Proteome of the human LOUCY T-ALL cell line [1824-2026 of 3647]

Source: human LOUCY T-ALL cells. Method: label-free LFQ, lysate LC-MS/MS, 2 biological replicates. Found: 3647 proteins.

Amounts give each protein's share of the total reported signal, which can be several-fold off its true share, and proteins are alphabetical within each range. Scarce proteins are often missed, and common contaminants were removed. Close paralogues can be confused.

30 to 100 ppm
• AARSD1, Alanyl-tRNA editing protein Aarsd1 [Q9BTE6]
• ABCA13, ATP-binding cassette sub-family A member 13 [Q86UQ4]
• ACAA1, 3-ketoacyl-CoA thiolase, peroxisomal [P09110]
• ACADS, Short-chain specific acyl-CoA dehydrogenase, mitochondrial [P16219]
• ACOX1, Peroxisomal acyl-coenzyme A oxidase 1 [Q15067]
• ACTR1B, Beta-centractin [P42025]
• ADD3, Gamma-adducin [Q9UEY8]
• AGFG1, Arf-GAP domain and FG repeat-containing protein 1 [P52594]
• AGK, Acylglycerol kinase, mitochondrial [Q53H12]
• AHNAK, Neuroblast differentiation-associated protein AHNAK [Q09666]
• ALDH5A1, Succinate-semialdehyde dehydrogenase, mitochondrial [P51649]
• AP3D1, AP-3 complex subunit delta-1 [O14617]
• APOBEC3G/APOBEC3F, DNA dC->dU-editing enzyme APOBEC-3G [Q9HC16]
• ARAF, Serine/threonine-protein kinase A-Raf [P10398]
• ARFGAP2, ADP-ribosylation factor GTPase-activating protein 2 [Q8N6H7]
• ARFIP1, Arfaptin-1 [P53367]
• ARL8B, ADP-ribosylation factor-like protein 8B [Q9NVJ2]
• ARPC5L, Actin-related protein 2/3 complex subunit 5-like protein [Q9BPX5]
• ATG3, Ubiquitin-like-conjugating enzyme ATG3 [Q9NT62]
• ATP6V1E1/ATP6V1E2, V-type proton ATPase subunit E 1 [P36543]
• BAG1, BAG family molecular chaperone regulator 1 [Q99933]
• BAX, Apoptosis regulator BAX [Q07812]
• BCKDHA, 2-oxoisovalerate dehydrogenase subunit alpha, mitochondrial [P12694]
• BCR, Breakpoint cluster region protein [P11274]
• BLM, RecQ-like DNA helicase BLM [P54132]
• BMI1/PCGF2, Polycomb complex protein BMI-1 [P35226]
• BRD2, Bromodomain-containing protein 2 [P25440]
• CAMK2G, Calcium/calmodulin-dependent protein kinase type II subunit gamma [Q13555]
• CARM1, Histone-arginine methyltransferase CARM1 [Q86X55]
• CASP10, Caspase-10 [Q92851]
• CD109, CD109 antigen [Q6YHK3]
• CD2BP2, CD2 antigen cytoplasmic tail-binding protein 2 [O95400]
• CD3G, T-cell surface glycoprotein CD3 gamma chain [P09693]
• CD7, T-cell antigen CD7 [P09564]
• CD99, CD99 antigen [P14209]
• CDKN2C, Cyclin-dependent kinase 4 inhibitor C [P42773]
• CHAF1A, Chromatin assembly factor 1 subunit A [Q13111]
• CHAF1B, Chromatin assembly factor 1 subunit B [Q13112]
• CLPP, ATP-dependent Clp protease proteolytic subunit, mitochondrial [Q16740]
• CMTR1, Cap-specific mRNA (nucleoside-2'-O-)-methyltransferase 1 [Q8N1G2]
• CNOT9, CCR4-NOT transcription complex subunit 9 [Q92600]
• CNPY3, Protein canopy homolog 3 [Q9BT09]
• COASY, Bifunctional coenzyme A synthase [Q13057]
• COPS7B, COP9 signalosome complex subunit 7b [Q9H9Q2]
• COQ6, Ubiquinone biosynthesis monooxygenase COQ6, mitochondrial [Q9Y2Z9]
• CRNKL1, Crooked neck-like protein 1 [Q9BZJ0]
• CTPS2, CTP synthase 2 [Q9NRF8]
• CUL1, Cullin-1 [Q13616]
• CYCS, Cytochrome c [P99999]
• DCTN3, Dynactin subunit 3 [O75935]
• DCTN4, Dynactin subunit 4 [Q9UJW0]
• DHCR7, 7-dehydrocholesterol reductase [Q9UBM7]
• DOK2, Docking protein 2 [O60496]
• DPF2/DPF1/KAT6B, Zinc finger protein ubi-d4 [Q92785]
• EEA1, Early endosome antigen 1 [Q15075]
• EHD4, EH domain-containing protein 4 [Q9H223]
• EHMT1, Histone-lysine N-methyltransferase EHMT1 [Q9H9B1]
• EIF2B4, Translation initiation factor eIF2B subunit delta [Q9UI10]
• ELOVL5, Very long chain fatty acid elongase 5 [Q9NYP7]
• ELP1, Elongator complex protein 1 [O95163]
• EPS15, Epidermal growth factor receptor substrate 15 [P42566]
• EXOSC7, Exosome complex component RRP42 [Q15024]
• FAM50A/FAM50B, Protein FAM50A [Q14320]
• FHIP2A, FHF complex subunit HOOK interacting protein 2A [Q5W0V3]
• FHL1, Four and a half LIM domains protein 1 [Q13642]
• FHL3, Four and a half LIM domains protein 3 [Q13643]
• FKBP15, FK506-binding protein 15 [Q5T1M5]
• FRG1, Protein FRG1 [Q14331]
• FXN, Frataxin, mitochondrial [Q16595]
• GABPA, GA-binding protein alpha chain [Q06546]
• GALNT7, N-acetylgalactosaminyltransferase 7 [Q86SF2]
• GCDH, Glutaryl-CoA dehydrogenase, mitochondrial [Q92947]
• GCHFR, GTP cyclohydrolase 1 feedback regulatory protein [P30047]
• GID8, Glucose-induced degradation protein 8 homolog [Q9NWU2]
• GIT1, ARF GTPase-activating protein GIT1 [Q9Y2X7]
• GLB1/GLB1L, Beta-galactosidase [P16278]
• GLRX5, Glutaredoxin-related protein 5, mitochondrial [Q86SX6]
• GMFB, Glia maturation factor beta [P60983]
• GMPR2, GMP reductase 2 [Q9P2T1]
• GNA13, Guanine nucleotide-binding protein subunit alpha-13 [Q14344]
• GNAQ, Guanine nucleotide-binding protein G(q) subunit alpha [P50148]
• GOLGA3, Golgin subfamily A member 3 [Q08378]
• GOLGA8N/GOLGA8O/GOLGA8R/…, Golgin subfamily A member 8N [F8WBI6]
• GPX1, Glutathione peroxidase 1 [P07203]
• GPX7, Glutathione peroxidase 7 [Q96SL4]
• GRK2, Beta-adrenergic receptor kinase 1 [P25098]
• GSK3B, Glycogen synthase kinase-3 beta [P49841]
• GSTM3, Glutathione S-transferase Mu 3 [P21266]
• HACD3, Very-long-chain (3R)-3-hydroxyacyl-CoA dehydratase 3 [Q9P035]
• HBS1L, HBS1-like protein [Q9Y450]
• HIBCH, 3-hydroxyisobutyryl-CoA hydrolase, mitochondrial [Q6NVY1]
• HOMER3, Homer protein homolog 3 [Q9NSC5]
• HSBP1, Heat shock factor-binding protein 1 [O75506]
• HSDL2, Hydroxysteroid dehydrogenase-like protein 2 [Q6YN16]
• HYPK, Huntingtin-interacting protein K [Q9NX55]
• ISG15, Ubiquitin-like protein ISG15 [P05161]
• ISOC1, Isochorismatase domain-containing protein 1 [Q96CN7]
• IST1, IST1 homolog [P53990]
• KEAP1, Kelch-like ECH-associated protein 1 [Q14145]
• MACROD1, ADP-ribose glycohydrolase MACROD1 [Q9BQ69]
• MACROH2A2, Core histone macro-H2A.2 [Q9P0M6]
• MAPKAPK3/TSSK3/PRKY/…, MAP kinase-activated protein kinase 3 [Q16644]
• METTL3, N(6)-adenosine-methyltransferase catalytic subunit METTL3 [Q86U44]
• MGST3, Glutathione S-transferase 3, mitochondrial [O14880]
• MKI67, Proliferation marker protein Ki-67 [P46013]
• MRE11, Double-strand break repair protein MRE11 [P49959]
• MRPS22, Small ribosomal subunit protein mS22 [P82650]
• MSI2, RNA-binding protein Musashi homolog 2 [Q96DH6]
• MYBBP1A, Myb-binding protein 1A [Q9BQG0]
• NAPG, Gamma-soluble NSF attachment protein [Q99747]
• NAXE, NAD(P)H-hydrate epimerase [Q8NCW5]
• NOC2L, Nucleolar complex protein 2 homolog [Q9Y3T9]
• NRBP1, Nuclear receptor-binding protein [Q9UHY1]
• NT5C2, Cytosolic purine 5'-nucleotidase [P49902]
• NUFIP2, FMR1-interacting protein NUFIP2 [Q7Z417]
• NUP188, Nucleoporin NUP188 [Q5SRE5]
• NUP43, Nucleoporin Nup43 [Q8NFH3]
• NUP85, Nuclear pore complex protein Nup85 [Q9BW27]
• NUP88, Nuclear pore complex protein Nup88 [Q99567]
• PAF1, RNA polymerase II-associated factor 1 homolog [Q8N7H5]
• PCLAF, PCNA-associated factor [Q15004]
• PCYT1A/PCYT1B, Choline-phosphate cytidylyltransferase A [P49585]
• PDLIM2, PDZ and LIM domain protein 2 [Q96JY6]
• PDXK, Pyridoxal kinase [O00764]
• PLS1, Plastin-1 [Q14651]
• PMVK, Phosphomevalonate kinase [Q15126]
• POLD2, DNA polymerase delta subunit 2 [P49005]
• POLDIP2, Polymerase delta-interacting protein 2 [Q9Y2S7]
• POLR2C, DNA-directed RNA polymerase II subunit RPB3 [P19387]
• POLR2E, DNA-directed RNA polymerases I, II, and III subunit RPABC1 [P19388]
• PPIE, Peptidyl-prolyl cis-trans isomerase E [Q9UNP9]
• PPM1A, Protein phosphatase 1A [P35813]
• PPP1CC, Serine/threonine-protein phosphatase PP1-gamma catalytic subunit [P36873]
• PPP3R1, Calcineurin subunit B type 1 [P63098]
• PRKD2/PRKD1/CDKL1/…, Serine/threonine-protein kinase D2 [Q9BZL6]
• PRPF38B, Pre-mRNA-splicing factor 38B [Q5VTL8]
• PRRC2A, Protein PRRC2A [P48634]
• PSME3IP1, PSME3-interacting protein [Q9GZU8]
• PTP4A2, Protein tyrosine phosphatase type IVA 2 [Q12974]
• PTPN7, Tyrosine-protein phosphatase non-receptor type 7 [P35236]
• PYCR2, Pyrroline-5-carboxylate reductase 2 [Q96C36]
• PYM1, Partner of Y14 and mago [Q9BRP8]
• RAB10, Ras-related protein Rab-10 [P61026]
• RAP2B/RAP2A, Ras-related protein Rap-2b [P61225]
• RBBP9, Serine hydrolase RBBP9 [O75884]
• RELA, Transcription factor p65 [Q04206]
• RHEB, GTP-binding protein Rheb [Q15382]
• RNMT, mRNA cap guanine-N(7) methyltransferase [O43148]
• RPAP3, RNA polymerase II-associated protein 3 [Q9H6T3]
• RPL39P5/RPL39, Putative ribosomal protein eL39-like 5 [Q59GN2]
• RSF1, Remodeling and spacing factor 1 [Q96T23]
• RSRC2, Arginine/serine-rich coiled-coil protein 2 [Q7L4I2]
• RUNX3, Runt-related transcription factor 3 [Q13761]
• SATB1/SATB2, DNA-binding protein SATB1 [Q01826]
• SCAF8, SR-related and CTD-associated factor 8 [Q9UPN6]
• SCAMP2, Secretory carrier-associated membrane protein 2 [O15127]
• SDCBP, Syntenin-1 [O00560]
• SEC11A, Signal peptidase complex catalytic subunit SEC11A [P67812]
• SEC61B, Protein transport protein Sec61 subunit beta [P60468]
• SEMA4D, Semaphorin-4D [Q92854]
• SKAP2, Src kinase-associated phosphoprotein 2 [O75563]
• SLC25A12, Electrogenic aspartate/glutamate antiporter SLC25A12, mitochondrial [O75746]
• SLC4A1AP, Kanadaptin [Q9BWU0]
• SLTM, SAFB-like transcription modulator [Q9NWH9]
• SMN1, Survival motor neuron protein [Q16637]
• SPAG9/MAPK8IP3, C-Jun-amino-terminal kinase-interacting protein 4 [O60271]
• SREK1, Splicing regulatory glutamine/lysine-rich protein 1 [Q8WXA9]
• SRP54, Signal recognition particle subunit SRP54 [P61011]
• STAMBP, STAM-binding protein [O95630]
• STK10, Serine/threonine-protein kinase 10 [O94804]
• STK24, Serine/threonine-protein kinase 24 [Q9Y6E0]
• STK39, STE20/SPS1-related proline-alanine-rich protein kinase [Q9UEW8]
• STRN, Striatin [O43815]
• STT3A, Dolichyl-diphosphooligosaccharide--protein glycosyltransferase subunit STT3A [P46977]
• THOC5, THO complex subunit 5 [Q13769]
• TICAM2/TMED7, TIR domain-containing adapter molecule 2 [Q86XR7]
• TIGAR, Fructose-2,6-bisphosphatase TIGAR [Q9NQ88]
• TMA16, Translation machinery-associated protein 16 [Q96EY4]
• TMEM109, Voltage-gated monoatomic cation channel TMEM109 [Q9BVC6]
• TOX/TOX2/TOX3, Thymocyte selection-associated high mobility group box protein TOX [O94900]
• TP53RK, EKC/KEOPS complex subunit TP53RK [Q96S44]
• TRA2A, Transformer-2 protein homolog alpha [Q13595]
• TRAPPC3, Trafficking protein particle complex subunit 3 [O43617]
• TRDC, T cell receptor delta constant [B7Z8K6]
• TST, Thiosulfate sulfurtransferase [Q16762]
• UBE2E3, Ubiquitin-conjugating enzyme E2 E3 [Q969T4]
• UBE2L6, Ubiquitin/ISG15-conjugating enzyme E2 L6 [O14933]
• UBE3A, Ubiquitin-protein ligase E3A [Q05086]
• UCK2, Uridine-cytidine kinase 2 [Q9BZX2]
• UFL1, E3 UFM1-protein ligase 1 [O94874]
• UQCRB, Cytochrome b-c1 complex subunit 7 [P14927]
• USP15, Ubiquitin carboxyl-terminal hydrolase 15 [Q9Y4E8]
• USP47, Ubiquitin carboxyl-terminal hydrolase 47 [Q96K76]
• VPS26B, Vacuolar protein sorting-associated protein 26B [Q4G0F5]
• VPS28, Vacuolar protein sorting-associated protein 28 homolog [Q9UK41]
• VPS4A, Vacuolar protein sorting-associated protein 4A [Q9UN37]
• WDR18, WD repeat-containing protein 18 [Q9BV38]
• XAB2, Pre-mRNA-splicing factor SYF1 [Q9HCS7]
• YKT6, Synaptobrevin homolog YKT6 [O15498]
• YTHDF3, YTH domain-containing family protein 3 [Q7Z739]
• ZC3H11A, Zinc finger CCCH domain-containing protein 11A [O75152]
• ZPR1, Zinc finger protein ZPR1 [O75312]
• ZW10, Centromere/kinetochore protein zw10 homolog [O43264]